## Proteins in blood serum of healthy adult humans [1-224 of 449]

Serum was collected from healthy adults who served as controls in a study of newly diagnosed, untreated inflammatory bowel disease. The proteins were digested and measured by label-free data-independent mass spectrometry.

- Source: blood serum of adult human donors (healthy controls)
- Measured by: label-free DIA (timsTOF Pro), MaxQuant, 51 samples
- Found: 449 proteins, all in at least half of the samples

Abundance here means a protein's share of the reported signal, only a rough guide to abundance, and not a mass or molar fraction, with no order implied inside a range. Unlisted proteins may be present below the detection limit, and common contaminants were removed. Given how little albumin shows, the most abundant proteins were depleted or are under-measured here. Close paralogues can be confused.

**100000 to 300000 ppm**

- C3

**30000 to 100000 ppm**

- A2M
- APOA1
- APOA4
- APOB
- CP
- HPX
- ITIH1
- ITIH2
- SERPINA1
- SERPINA3

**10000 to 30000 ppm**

- ALB
- CFB
- CLU
- GSN
- ITIH4
- SERPINC1
- SERPING1
- VTN

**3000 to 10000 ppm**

- A1BG
- AGT
- AHSG
- APOA2
- APOC3
- APOE
- C1S
- C2
- C5
- F2
- IGHM
- ITIH3
- KNG1
- LRG1
- LUM
- PLG
- PON1
- SAA4
- SERPINA6
- SERPIND1
- SERPINF1
- SERPINF2

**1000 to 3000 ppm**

- APCS
- APOD
- APOH
- C1QB
- C1QC
- C1R
- C4B
- C7
- C8A
- C8B
- C9
- CNDP1
- CPN1
- CPN2
- F5
- FCN3
- FN1
- GC
- GPLD1
- HBA1
- HBB
- HP
- IGFALS
- IGKC
- KLKB1
- PGLYRP2
- PROS1
- SERPINA4
- SERPINA7
- THBS1

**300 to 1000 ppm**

- ACTB
- AFM
- AMBP
- APOC1
- APOC2
- APOF
- APOL1
- ATRN
- BCHE
- C1QA
- C4A
- C4BPA
- C6
- C8G
- CA1
- CDH5
- CFH
- CFI
- CLEC3B
- CPB2
- F10
- FGA
- FGB
- FGG
- GP1BA
- GPX3
- HRG
- IGHG2
- LBP
- LCAT
- LCP1
- LGALS3BP
- MASP1
- MASP2
- ORM1
- PCYOX1
- PON3
- PPBP
- PROC
- PSMA7
- PZP
- SELENOP
- SERPINA10
- SERPINA5
- SHBG
- SPTB
- TLN1
- TNC
- VWF

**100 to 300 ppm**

- APMAP
- APOC4
- APOM
- AZGP1
- BTD
- C1RL
- CAT
- CD14
- CDH1
- CFD
- CHL1
- COLEC11
- COMP
- CRP
- CRTAC1
- CST3
- DBH
- ECM1
- ENPP2
- F11
- F13A1
- F9
- FLNA
- GGH
- GP5
- HABP2
- HGFAC
- HPR
- HSPA5
- IGFBP3
- IGHV1-46
- IGKV2-30
- JCHAIN
- LPA
- MAN1A1
- MBL2
- MMP8
- MYH9
- MYL6
- PEPD
- PI16
- PLA2G7
- PLTP
- PRG4
- PROZ
- RBP4
- SAA1
- SELL
- SPARC
- TF
- TNXB
- TTR
- VCAM1
- VCL

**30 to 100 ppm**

- ABI3BP
- ACTC1
- ALDOB
- ANPEP
- APP
- C4BPB
- CD109
- CKM
- COL6A3
- COLEC10
- CTBS
- CTSD
- DPP4
- F12
- FBLN1
- FCN2
- FERMT3
- FETUB
- GAPDH
- GSTP1
- H6PD
- IGHA1
- IGHG1
- IGKV4-1
- IGLL5
- IGLV5-39
- ITGA2B
- LDHB
- MAN2A1
- MMP2
- MMP9
- MMRN1
- MSN
- MST1
- NCAM1
- NID1
- NRP1
- ORM2
- PCOLCE
- PPIA
- PRDX2
- PSMA5
- PTGDS
- PTPRJ
- QSOX1
- SAA2
- TFRC
- TGFBI
- VASN
- VNN1

Complement C3, apolipoproteins A-I and B-100, alpha-1-antitrypsin, ceruloplasmin and alpha-2-macroglobulin lead the list, and coagulation inhibitors and inter-alpha-trypsin inhibitor chains follow, as expected for serum. Albumin and the immunoglobulins rank far below their usual abundance in serum, so the sample preparation probably removed much of them. Each value is a protein's share of the total measured signal, not an amount, and these positions should not be read as shares of serum.